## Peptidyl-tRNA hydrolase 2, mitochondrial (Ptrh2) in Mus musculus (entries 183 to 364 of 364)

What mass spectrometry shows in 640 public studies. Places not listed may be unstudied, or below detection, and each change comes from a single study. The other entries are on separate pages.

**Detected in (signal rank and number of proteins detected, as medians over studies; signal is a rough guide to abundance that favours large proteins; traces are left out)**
corpus callosum; no. 2100 of 5100 (2 studies, 1900 to 2400)
paw skin; no. 2500 of 6900 (2 studies, 2100 to 2900)
Paneth cells (Mus musculus with Salmonella enterica); no. 2000 of 4600 (1 study)
cortical thymic epithelial cells; no. 1600 of 2900 (1 study)
activated T cells; no. 1400 of 2300 (1 study)
colon; no. 1900 of 3900 (9 studies, middle half 1700 to 1900)
triceps brachii muscle; no. 1400 of 2000 (1 study)
ear dermis; no. 1300 of 2000 (1 study)
prefrontal cortex; no. 2400 of 6200 (3 studies, 2200 to 3200)
MH22a cells; no. 2400 of 6300 (1 study)
retina; no. 2100 of 4800 (7 studies, 1900 to 4200)
lung neutrophils; no. 1900 of 4000 (2 studies, 1200 to 2600)
Th17 cells; no. 2100 of 4600 (2 studies, 1300 to 2800)
microglia; no. 2400 of 6300 (7 studies, 1100 to 4000)
proximal colon; no. 2400 of 5900 (1 study)
lineage-negative bone marrow cells; no. 1900 of 4000 (1 study)
B cells; no. 2400 of 6000 (3 studies, 2000 to 3300)
activated B cells; no. 2700 of 7800 (2 studies, 1800 to 3600)
B16-F10 cells; no. 2600 of 7400 (1 study)
testis; no. 2400 of 5900 (7 studies, 990 to 3400)
gonadal adipose tissue; no. 2500 of 6400 (1 study)
large intestine; no. 2700 of 7300 (1 study)
ileum; no. 2400 of 6100 (1 study)
distal colon; no. 2400 of 6000 (1 study)
sperm; no. 2100 of 4600 (2 studies, 1900 to 2300)
naive CD4+ T cells; no. 1700 of 3100 (1 study)
bone marrow neutrophils; no. 1800 of 3400 (1 study)
calvaria; no. 2100 of 4600 (1 study)
subcutaneous white adipose tissue; no. 2500 of 6100 (3 studies, 2100 to 2600)
left atrium; no. 2300 of 5300 (2 studies, 1500 to 3100)
mast cells; no. 2600 of 6600 (1 study)
sciatic nerve; no. 2500 of 6400 (3 studies, 1900 to 3300)
hepatoma cells; no. 3000 of 8600 (1 study)
diaphragm; no. 2500 of 6100 (1 study)
embryo head; no. 2800 of 7400 (1 study)
spleen B cells; no. 2500 of 5900 (2 studies, 1700 to 3300)
colon (Mus musculus with Citrobacter rodentium); no. 2200 of 4700 (1 study)
small intestine epithelium; no. 2100 of 4200 (2 studies, 2000 to 2200)
lung; no. 2500 of 6000 (16 studies, middle half 1800 to 3800)
pre-B cells; no. 1800 of 3000 (2 studies)
neural retina; no. 2600 of 6200 (2 studies, 2400 to 2700)
striatum; no. 2600 of 6100 (6 studies, 1300 to 4200)
cerebral cortex; no. 2500 of 5600 (12 studies, middle half 2000 to 3100)
kidney; no. 2400 of 5100 (23 studies, middle half 1700 to 2900)
right atrium; no. 2500 of 5500 (2 studies, 1600 to 3400)
hypothalamus; no. 2700 of 6600 (4 studies, 990 to 4100)
hippocampus; no. 2300 of 4900 (24 studies, middle half 2000 to 2900)
medial prefrontal cortex; no. 1600 of 2400 (1 study)
γδT17 cells; no. 2600 of 6100 (1 study)
small intestine; no. 2600 of 6000 (2 studies, 2400 to 2800)
ovary; no. 2800 of 6900 (2 studies, 2500 to 3100)
marginal zone B cells; no. 2400 of 4900 (1 study)
splenic marginal zone B cells; no. 2400 of 4900 (1 study)
B16 cells; no. 2500 of 5600 (1 study)
LLC cells; no. 2500 of 5500 (1 study)
muscle satellite cells; no. 1800 of 2700 (1 study)
cardiac outflow tract; no. 2700 of 6200 (1 study)
spinal cord; no. 2000 of 3300 (3 studies, 1000 to 2900)
spinal cord neural stem cells; no. 2500 of 5400 (1 study)
neocortex; no. 2500 of 5100 (1 study)
brainstem; no. 2000 of 3300 (1 study)
lung tumor; no. 2500 of 5000 (2 studies, 2400 to 2500)
muscle stem cells; no. 2700 of 5900 (2 studies, 2100 to 3300)
brain; no. 2700 of 5800 (31 studies, middle half 2100 to 3300)
MEF cells; no. 2500 of 5100 (1 study)
oocytes; no. 2200 of 3900 (3 studies, 1900 to 2400)
ML-1 cells; no. 3000 of 7000 (1 study)
cortico-hippocampal neurons; no. 2200 of 3800 (1 study)
forebrain; no. 3200 of 7600 (1 study)
lung adenocarcinoma cells; no. 2700 of 5500 (1 study)
dentate gyrus granule cell layer; no. 2300 of 3700 (1 study)
liver sinusoidal endothelial cells; no. 3000 of 6500 (1 study)
thalamus; no. 3500 of 8800 (1 study)
full-grown oocytes; no. 2200 of 3400 (1 study)
cerebellum; no. 3000 of 6300 (6 studies, 1800 to 4200)
lens; no. 2100 of 3100 (2 studies, 2100 to 2200)
tendon; no. 2300 of 3600 (1 study)
late 2-cell embryo; no. 2800 of 5200 (2 studies, 2200 to 3400)
lymph node T cells; no. 3400 of 7000 (1 study)
cortex; no. 2700 of 4200 (1 study)
astrocytes; no. 3400 of 6800 (2 studies, 2600 to 4300)
spinal cord stem cell cultures; no. 2900 of 4900 (1 study)
Th2 cells; no. 3600 of 7200 (2 studies, 3300 to 3900)
activated splenocytes; no. 3000 of 5000 (1 study)
cortical astrocytes; no. 3500 of 6500 (1 study)
thoracic aorta; no. 3800 of 7900 (1 study)
adipose tissue; no. 3500 of 6500 (1 study)
T-cell blasts; no. 2800 of 4100 (1 study)
peritoneal exudate cells; no. 3200 of 4700 (1 study)
intestine; no. 4100 of 7800 (2 studies, 3200 to 5000)
kidney glomerulus; no. 4500 of 8800 (1 study)
podocytes; no. 4300 of 7400 (1 study)
kidney tubules; no. 4100 of 6100 (2 studies, 3800 to 4400)
mini-oocytes; no. 4100 of 6000 (1 study)

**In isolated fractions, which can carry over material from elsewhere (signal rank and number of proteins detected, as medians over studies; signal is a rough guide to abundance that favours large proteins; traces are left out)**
GT1-7 cells, mitochondria; no. 220 of 3400 (1 study)
GT1-7 cells, light organelle pellet; no. 220 of 3500 (1 study)
B16-F10 cells, protein aggregates; no. 170 of 1400 (1 study)
bone marrow, membranes; no. 480 of 8500 (1 study)
embryonic stem cells, nucleus; no. 850 of 6700 (1 study)
frontal cortex, synaptosomes; no. 630 of 3000 (1 study)
J774 macrophages, light membranes; no. 650 of 3100 (1 study)
neocortex, 80S ribosomes; no. 620 of 2200 (1 study)
brown adipocytes, mitochondria; no. 750 of 3200 (1 study)
liver, membranes; no. 660 of 2400 (1 study)
heart, membranes; no. 840 of 3800 (2 studies, 620 to 1100)
mesothelial cells, membranes; no. 1200 of 6000 (1 study)
pancreas, soluble fraction; no. 1000 of 4000 (1 study)
hippocampus, synaptosomes; no. 1400 of 6400 (2 studies, 1300 to 1400)
liver, nuclear extract; no. 1400 of 6500 (1 study)
embryonic fibroblasts, membranes; no. 1100 of 3700 (1 study)
cerebral cortex, synaptosomes; no. 1400 of 6400 (2 studies, 1300 to 1500)
liver, cytoplasm; no. 1500 of 6600 (1 study)
cortical neuron neurites, neurites; no. 1300 of 4500 (1 study)
cortical neuron soma, soma; no. 1600 of 5800 (1 study)
C2C12 cells, cytoplasm; no. 1800 of 6900 (1 study)
brain microvessels, microvascular fragments; no. 2100 of 9100 (1 study)

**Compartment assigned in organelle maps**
mitochondrion; cortical neurons, primary neurons, liver, E14TG2a cells

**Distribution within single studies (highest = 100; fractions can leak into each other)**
lung 100, kidney 79, thymus 33, spleen 19
morula 100, blastocyst 85, 8-cell embryo 83, 4-cell embryo 74, down to MII oocytes 48
BV-2 cells 100, cultured microglia 45, microglia 41
liver 100, kidney 67, brain 51
bone marrow 100, spleen 98, stomach 93, liver 80, down to lung 42
dorsal spinal cord 100, paw skin 81, dorsal root ganglion 80, sciatic nerve 44
fractions of neural stem cells: nucleus 100, whole 85, cytosol 41
fractions of 4T1 cells: 2800 g pellet 100, blebbisomes 70, large extracellular vesicles 21, motile vesicles 11, down to small extracellular vesicles 4

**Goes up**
primary CD4+ T cells from mice transduced with an empty vector | CD3/CD28 activation for 24 h vs non-stimulated, empty vector | 1.6x (n=4)
primary CD4+ T cells from mice transduced with an empty vector | CD3/CD28 activation for 48 h vs non-stimulated, empty vector | 2x (n=4)
CD8+ T cells from wild-type mice | CD3/CD28 stimulation for 48 h vs not stimulated, Foxk1 knockout | 2.3x (n=4)
mouse embryonic fibroblasts and early iPSC colonies during reprogramming with Yamanaka factors | CYLD-deficient vs wild-type, day 3 of reprogramming | 1.9x (n=3)
mouse embryonic fibroblasts and early iPSC colonies during reprogramming with Yamanaka factors | CYLD-deficient vs wild-type, day 4 of reprogramming | 1.6x (n=3)
mouse embryonic fibroblasts and early iPSC colonies during reprogramming with Yamanaka factors | day 3 vs day 0 of reprogramming, CYLD-deficient | 1.7x (n=3)
gastrocnemius muscle of adult male mice | COX10 knockout vs wild type | 1.9x (n=3)
mouse embryonic stem cell-derived gastruloids | 48 h vs 0 h | 1.7x (n=3)
mouse embryonic stem cell-derived gastruloids | 72 h vs 0 h | 2x (n=3)
mouse embryonic stem cell-derived gastruloids | 96 h vs 0 h | 1.6x (n=3)
mouse embryonic stem cell-derived gastruloids | 120 h vs 0 h | 1.5x (n=3)
ultrapure mitochondria isolated from hearts of 17-week-old mice | Ssbp1 knockout vs control | 1.7x (n=5)
Percoll-purified mitochondria from hearts of mice | Tfam knockout vs control | 1.8x (n=2)
Percoll-purified mitochondria from hearts of mice | Mterf4 knockout vs control | 1.5x (n=4)
Percoll-purified mitochondria from hearts of mice | Lrpprc knockout vs control | 1.5x (n=3)
Percoll-purified mitochondria from hearts of mice | Twnk knockout vs control | 2x (n=3)
immortalized bone-marrow-derived macrophages from mice | Pam3CSK4 priming then transfected Kdo2-lipid A vs untreated | 2.1x (n=3)
immortalized bone-marrow-derived macrophages from mice | Pam3CSK4 priming then transfected lipid IVa vs untreated | 2.3x (n=3)
liver of mice | liver-specific Lonp1 knockout vs wild type | 2.3x (n=3)
allograft tumors of mouse melanoma cells grown in C57BL/6 mice | Ndufs4 knockout vs non-targeting control | 1.8x (n=4)
naive CD4+ T cells purified from spleens of mice | 24 h activation with anti-CD3/CD28 vs resting, young mice | 1.7x (n=3)
mouse NIH-3T3 fibroblasts | valinomycin vs vehicle | 1.6x (n=3)
islets of Langerhans from young adult mice | beta-cell Atg7 knockout vs littermate control | 1.3x (n=3)
primary hepatocytes isolated from liver of adult male C57BL/6NTac mice and 2D-cultured vs liver of adult male C57BL/6NTac mice | 24 h 2D culture of primary hepatocytes vs whole liver | 1.7x (n=8)
YFP-high sorted Purkinje neurons of mice | Mfn2 knockout vs control, at 8 weeks | 1.9x (n=3)
subcutaneous white adipose tissue of male C57BL/6J mice | cold (5 °C) vs thermoneutral (30 °C), 3 weeks | 2.1x (n=5)
white adipose tissue of mice | 5% protein vs 20% protein diet, both high-carbohydrate, wild type | 2.2x (n=4)

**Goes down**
primary B cells from mouse lymph nodes | activated vs naive | 1.9x (n=3)
interscapular brown adipose tissue of mice | high-fat diet vs normal chow diet | 1.5x (n=4)
mini-gut organoids grown from mouse Lgr5+ intestinal stem cells in Matrigel | differentiated enterocyte-like state (Wnt inhibition with IWP-2) vs crypt-like state (Wnt stimulation with CHIR99021) | 1.6x (n=3)
mini-gut organoids grown in Matrigel from mouse Lgr5+ intestinal stem cells | differentiated (Wnt inhibition, IWP-2) vs crypt-like (Wnt stimulation, CHIR99021) | 1.6x (n=3)
liver of mice | long-acting glucagon analogue vs vehicle, chow diet | 1.5x (n=4)
SILAC heavy-labelled mouse MIN6 insulinoma cells | lean-mouse adipocyte EVs (SEC) vs vehicle | 1.5x (n=4)
oocytes isolated from mouse ovaries | postnatal day 5 vs day 2 | 2x (n=6)
spleen of C57BL/6J mice | 4 weeks vs 1 week of age | 1.6x (n=10)
superior mesenteric artery of 14-week-old mice | smooth muscle-specific LRP1 knockout vs wild type | quantified only in wild type (n=4)

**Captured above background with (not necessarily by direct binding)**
Strep-Tactin pull-downs from short-term expanded primary CD4+ T cells of mice | CD5-OST pull-down vs wild-type control pull-down, not stimulated | quantified only in CD5 unstimulated (n=3)
Strep-Tactin pull-downs from short-term expanded primary CD4+ T cells of mice | CD5-OST pull-down vs wild-type control pull-down, pervanadate for 300 s | 6.7x (n=3)
Strep-Tactin pull-downs from short-term expanded OT-I CD8+ T cells of mice | CD3ζ-OST pull-down vs untagged control, both stimulated with N4 for 30 s | 3.1x (n=3)
streptavidin pull-downs of biotinylated proteins from cultured mouse embryonic cortical neurons | Myc-BirA*-TRIM9 deltaRING pull-down vs Myc-BirA* alone | 3x (n=2)
biotin-phenol proximity-labeled streptavidin pull-downs from AAV-infected primary mouse cortical neurons | APEX2-CDK3 proximity labeling vs control AAV | 3.3x (n=3)
ChIP pull-downs of crosslinked chromatin from mouse R1E embryonic stem cells | TRF2 ChIP vs IgG ChIP | 2x (n=4)
phagosome lumen proximity-labeling pull-downs from immortalized mouse bone marrow-derived macrophages | HRP-coated E. coli phagosome labeling vs unlabeled E. coli control | quantified only in HRP E. coli (n=3)

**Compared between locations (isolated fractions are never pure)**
extracellular vesicles from mouse 4T1 breast cancer cells | MoVes vs large EVs | 2.2x lower (n=3)
Mus musculus | brain capillary fraction vs whole brain lysate | 1.7x higher (n=4)
Mus musculus nuclear extract | kidney vs liver, ZT4 | 2.6x lower (n=3)
Mus musculus nuclear extract | kidney vs liver, ZT7 | 1.7x lower (n=3)
Mus musculus nuclear extract | kidney vs liver, ZT10 | 2.1x lower (n=3)
heart tissue of mice | left atrium vs left ventricle | 1.6x lower (n=3)
hepatocytes sorted by CD73 and E-cadherin from mouse liver | lobule layer 8 vs lobule layer 1 | 1.7x lower (n=5)
Mus musculus | liver vs brain | 1.9x higher (n=2)
Mus musculus nuclear extract | lung vs liver, ZT7 | 1.6x lower (n=3)
Mus musculus nuclear extract | lung vs liver, ZT10 | 2.2x lower (n=3)
mouse neural stem cells | nucleus vs cytosol | 2.4x higher (n=4)
Mus musculus | pDC vs cDC2 | 1.5x higher (n=4)
Mus musculus | outer nuclear layer vs photoreceptor segments, in control mice | 3.1x lower (n=6)

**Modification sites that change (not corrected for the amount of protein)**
S59 phosphorylation (Q8R2Y8): ULK1/ULK2 double knockout mouse embryonic fibroblasts | human ULK1 re-expression vs vector control, both starved in HBSS | 6.9x higher (n=5)